Title: Small molecules identified in satsuma mandarin flesh (Citrus reticulata)

The edible flesh of a satsuma mandarin was extracted and analysed by liquid chromatography with tandem mass spectrometry. Compounds were named by matching fragment spectra to reference libraries, covering only part of the fruit's metabolites.

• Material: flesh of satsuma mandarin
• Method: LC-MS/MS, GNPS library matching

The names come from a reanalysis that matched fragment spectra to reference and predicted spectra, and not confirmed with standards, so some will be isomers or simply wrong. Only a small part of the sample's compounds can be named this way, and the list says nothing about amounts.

• Citric acid
• Phenylalanyl-tryptophan
• Tetrahydroharman-3-carboxylic acid
• Tryptophan
• Tyrosine

Citric acid is the main organic acid of citrus pulp. Tetrahydroharman-3-carboxylic acid is a tetrahydro-beta-carboline that forms from tryptophan and acetaldehyde and has been reported in fruits and fruit juices.